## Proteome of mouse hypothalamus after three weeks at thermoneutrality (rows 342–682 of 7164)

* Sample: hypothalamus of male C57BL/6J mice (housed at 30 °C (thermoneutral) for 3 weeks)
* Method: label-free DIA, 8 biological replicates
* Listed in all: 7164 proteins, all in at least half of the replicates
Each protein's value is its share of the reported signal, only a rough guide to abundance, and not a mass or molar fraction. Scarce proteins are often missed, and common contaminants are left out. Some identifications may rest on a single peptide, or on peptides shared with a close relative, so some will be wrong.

* Bin1  420 ppm
* Rab3c  410 ppm
* Hnrnpk  410 ppm
* Aldh5a1  410 ppm
* Map4  410 ppm
* H1-2  410 ppm
* Gspt1  410 ppm
* Ndufs5  410 ppm
* Otub1  410 ppm
* Actr3  410 ppm
* Atp6v0c  410 ppm
* Npepps  410 ppm
* Rplp2  410 ppm
* Ap2b1  410 ppm
* Epb41l2/Epb41l3  400 ppm
* Ndufv1  400 ppm
* Macroh2a2/Macroh2a1  400 ppm
* Usp5  400 ppm
* Rap1a/Rap1b  400 ppm
* Calr  400 ppm
* Ndufs7  400 ppm
* Ndufb2  390 ppm
* Fkbp2  390 ppm
* Ndufb6  390 ppm
* Rtn1  390 ppm
* Epb41l3  390 ppm
* Pdia3  390 ppm
* Tnr  390 ppm
* Napb  390 ppm
* Igsf8  390 ppm
* Psma1  390 ppm
* Bin2/Bin1/Amph  390 ppm
* Prkaca/Prkacb  380 ppm
* Kif1a  380 ppm
* Phb2  380 ppm
* Etfa  380 ppm
* Hpcal1/Hpca/Ncald  380 ppm
* Pcbp1  380 ppm
* Rac1  380 ppm
* Vamp2  380 ppm
* Actr3b/Actr3  380 ppm
* Gng12  370 ppm
* Dynll1/Dynll2  370 ppm
* Canx  370 ppm
* Nfasc  370 ppm
* Rhoc/Rhoa  370 ppm
* Acaca  370 ppm
* Pcbp3/Pcbp2  370 ppm
* Rab7a  370 ppm
* Sfxn3  370 ppm
* Ddt  370 ppm
* Ncald  360 ppm
* Hnrnpu  360 ppm
* Immt  360 ppm
* Atp6v1h  360 ppm
* Ahcyl2/Ahcyl1  360 ppm
* Ubxn1  350 ppm
* Ap2s1  350 ppm
* Hdhd2  350 ppm
* Ppp3r1  350 ppm
* Fam131b  350 ppm
* Map1a  350 ppm
* Ppid  350 ppm
* Gnai2  350 ppm
* Cdc42  340 ppm
* Eef1b  340 ppm
* Nme2  340 ppm
* Prdx3  340 ppm
* Tppp3  340 ppm
* Aldh2  340 ppm
* Cltb  340 ppm
* Ppp1ca/Ppp1cb/Ppp1cc  340 ppm
* Apoe  340 ppm
* Cnrip1  330 ppm
* Hnrnpd/Hnrnpdl  330 ppm
* Ntm  330 ppm
* Napa  330 ppm
* Dpysl4/Crmp1  330 ppm
* Ank2  330 ppm
* Hnrnpa3  320 ppm
* Scrn1  320 ppm
* Gsta4  320 ppm
* Gpm6b  320 ppm
* Efhd2  320 ppm
* Mapre1/Mapre3  320 ppm
* Aqp4  320 ppm
* Ndufa10  320 ppm
* Arpc4  320 ppm
* Cbr1  320 ppm
* Cyb5r3  320 ppm
* Necap1  320 ppm
* Gabarapl2/Gabarapl1/Gabarap  320 ppm
* Capza2  320 ppm
* Impact  310 ppm
* Rala/Ralb  310 ppm
* Map2k1  310 ppm
* Ppib  310 ppm
* Palm  310 ppm
* Plpp3  310 ppm
* Oxct1  310 ppm
* Aldh6a1  310 ppm
* Septin6  310 ppm
* Ptges3  310 ppm
* Capzb  310 ppm
* Eef1g  310 ppm
* Gnai1/Gnai2/Gnai3  310 ppm
* Ndufs8  310 ppm
* Cadm3  310 ppm
* Vapa  310 ppm
* Atp1b3  310 ppm
* Pgm1  300 ppm
* Slc1a3  300 ppm
* Atp6v1c1  300 ppm
* Cyrib  300 ppm
* Maoa  300 ppm
* Gad2  300 ppm
* Pafah1b3  300 ppm
* Cd200  300 ppm
* Rps8  300 ppm
* Cadm1  290 ppm
* Phb1  290 ppm
* Rpl27a  290 ppm
* Coro1c  290 ppm
* Sirpa  290 ppm
* Phgdh  290 ppm
* Abhd14b  290 ppm
* Etfb  290 ppm
* Rap2b/Rap2a/Rap2c  290 ppm
* Gng7  290 ppm
* Ogdh  290 ppm
* Ap2a2  290 ppm
* Rab5c/Rab5b/Rab5a  290 ppm
* Rpl4  290 ppm
* Rpsa  290 ppm
* Pfn1  290 ppm
* Ube2d3/Ube2d2/Ube2d2b  290 ppm
* Gatd3  280 ppm
* Rps18  280 ppm
* Cadm4  280 ppm
* Ptpa  280 ppm
* Rpl12  280 ppm
* Hadhb  280 ppm
* Ass1  280 ppm
* Arpc5l  280 ppm
* Rps28  280 ppm
* Pcbp2  280 ppm
* Atp5f1e  280 ppm
* Septin4  280 ppm
* Slc32a1  280 ppm
* Prxl2a  270 ppm
* Snap23/Snap25  270 ppm
* Slc2a3  270 ppm
* Rab2a  270 ppm
* Pak1  270 ppm
* S100b  270 ppm
* Hspa12a  270 ppm
* Idh2  270 ppm
* Ndufa7  270 ppm
* Rpl6  270 ppm
* Gnaq  270 ppm
* Eif5a/Eif5a2  270 ppm
* Vim  270 ppm
* Naxe  270 ppm
* Dpp6  270 ppm
* Dynlrb1  270 ppm
* Ank3/Ank2  270 ppm
* Ctsb  270 ppm
* Txnl1  270 ppm
* Asrgl1  270 ppm
* Cct3  270 ppm
* Atox1  270 ppm
* Gna11/Gnaq/Gna14  270 ppm
* Sdha  270 ppm
* Anxa6  270 ppm
* Pgm5  260 ppm
* Ndufa9  260 ppm
* Grhpr  260 ppm
* Dctn2  260 ppm
* St13  260 ppm
* Efhd1/Efhd2  260 ppm
* Cyb5b  260 ppm
* Rab14  260 ppm
* Ndufb4  260 ppm
* Scamp5  260 ppm
* Rps4x  260 ppm
* Pkp4  260 ppm
* Cand1  260 ppm
* Pfkl/Pfkm  260 ppm
* Gja1  260 ppm
* Rab1a/Rab1b  260 ppm
* Septin8  260 ppm
* Ddah1  260 ppm
* Ndufa3  250 ppm
* Cpne2/Cpne7/Cpne9/…  250 ppm
* Slc12a5  250 ppm
* Gpd2  250 ppm
* Map3k19  250 ppm
* Rps6  250 ppm
* Ezr/Msn/Rdx  250 ppm
* Lasp1  250 ppm
* Pakap  250 ppm
* Atp6v1g2  250 ppm
* Ctsd  250 ppm
* Samm50  250 ppm
* Pea15  250 ppm
* Rpl21  250 ppm
* Hspa4  250 ppm
* Nras/Kras/Hras  240 ppm
* Vps4a  240 ppm
* Pabpc1  240 ppm
* Cplx2  240 ppm
* Rps25  240 ppm
* Cct2  240 ppm
* Dync1h1  240 ppm
* Rhob  240 ppm
* Cfl2  240 ppm
* Npm1  240 ppm
* Rpl23a  240 ppm
* Sptb/Sptbn1  240 ppm
* Has1  240 ppm
* Atp5mj  240 ppm
* Ndufb3  240 ppm
* Ganab  240 ppm
* Ndufb8  240 ppm
* Fxyd1  240 ppm
* Ppp1r9b  230 ppm
* Fasn  230 ppm
* Hpcal4  230 ppm
* Ndrg3  230 ppm
* Hspa4l  230 ppm
* Myh10  230 ppm
* Tnks1bp1  230 ppm
* Ndufa6  230 ppm
* Kit/Pdgfrb/Flt1/…  230 ppm
* Bdh1  230 ppm
* Prkar2a  230 ppm
* Timm9  230 ppm
* Blmh  230 ppm
* Mtco1  230 ppm
* Gng3  230 ppm
* Ahcyl1  230 ppm
* Atp2b1/Atp2b4/Atp2b2  220 ppm
* Ndufs6  220 ppm
* Spta1/Sptan1  220 ppm
* Cldn11  220 ppm
* Lmnb1/Lmnb2/Lmna  220 ppm
* Hnrnph1/Hnrnph2  220 ppm
* Acot13  220 ppm
* Rps3  220 ppm
* Cd47  220 ppm
* Eef2  220 ppm
* Fus  220 ppm
* Cadm2  220 ppm
* Gnas  220 ppm
* Rps9  220 ppm
* Cadps/Cadps2  220 ppm
* Phyhipl/Phyhip  220 ppm
* Ndufb7  210 ppm
* Acat2  210 ppm
* Add2/Add1  210 ppm
* Tceal5/Tceal3  210 ppm
* Ndufb9  210 ppm
* Eif4h  210 ppm
* Rtn4  210 ppm
* Syncrip  210 ppm
* Sar1a/Sar1b  210 ppm
* Kcnj10  210 ppm
* Csrp1  210 ppm
* Ndufa5  210 ppm
* Sst  210 ppm
* Phyhip  210 ppm
* Auh  210 ppm
* Eif4a2/Eif4a1/Eif4a3  210 ppm
* Cct6a  210 ppm
* Ncl  210 ppm
* Usp14  210 ppm
* Slc2a1  210 ppm
* Tagln/Tagln3  210 ppm
* Ola1  210 ppm
* Pc  210 ppm
* Eftud2/Eef2  210 ppm
* Myo5a  210 ppm
* Rpl11  210 ppm
* Sfxn5  210 ppm
* Nedd8  200 ppm
* Lxn  200 ppm
* Slc17a6  200 ppm
* Dnajc5  200 ppm
* Atp5mk  200 ppm
* Actr1a/Actr1b  200 ppm
* H1-0  200 ppm
* Atp2a2/Atp2a1  200 ppm
* Fabp7  200 ppm
* Rufy3  200 ppm
* Sh3glb2  200 ppm
* Anxa2  200 ppm
* Hsd17b10  200 ppm
* Tomm20  200 ppm
* Baiap2  200 ppm
* Lrrc7  200 ppm
* Cct7  200 ppm
* Rab6a/Rab6b  200 ppm
* Acly  200 ppm
* Nt5c  200 ppm
* Nefh  200 ppm
* Ranbp1  200 ppm
* Fbxo2  200 ppm
* Ddx39b  200 ppm
* Pitpna  200 ppm
* Ehd3  200 ppm
* Rida  200 ppm
* Akr1a1  200 ppm
* Gfra2  200 ppm
* Mpc2  200 ppm
* Rps19  200 ppm
* Adam22  200 ppm
* Gnaz  190 ppm
* Gng4  190 ppm
* Pals2  190 ppm
* Prepl  190 ppm
* Thop1  190 ppm
* Rap1gds1  190 ppm
* Hmgb1  190 ppm
* Pcmt1  190 ppm
* Smarce1/Nsf  190 ppm
* Tomm70  190 ppm
* Gpd1l  190 ppm
* Atp6v1d  190 ppm
* Elob  190 ppm
* Hras  190 ppm
* Impa1  190 ppm
* Pfkp  190 ppm
* Ahsa1  190 ppm
* Plxna1/Plxna2/Plxna3/…  190 ppm
* Sfpq/Nono  190 ppm
* Taldo1  190 ppm
* Ube2l3  190 ppm
* Actr2  190 ppm
* Hnrnpc  190 ppm
* Arpc3  190 ppm
* Nrgn  190 ppm